Title: Bcat (Branched-chain-amino-acid aminotransferase) in Drosophila melanogaster

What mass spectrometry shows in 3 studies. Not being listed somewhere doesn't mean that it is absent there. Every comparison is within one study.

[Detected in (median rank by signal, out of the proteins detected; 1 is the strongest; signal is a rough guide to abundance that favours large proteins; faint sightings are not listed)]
  S2 cells  no. 550 of 1400 (1 study)
  S2 cells (Drosophila melanogaster with Cricket paralysis virus)  no. 570 of 1400 (1 study)
  larva  no. 1800 of 5100 (2 studies, 1700 to 1800)
  prepupa  no. 2100 of 6900 (1 study)

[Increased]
  heterozygous atg2 mutation vs mtDNA mutator alone [whole third instar Drosophila melanogaster larvae]: 1.5x (n=4)
  heterozygous dilp1 mutation vs mtDNA mutator alone [whole third instar Drosophila melanogaster larvae]: 1.7x (n=4)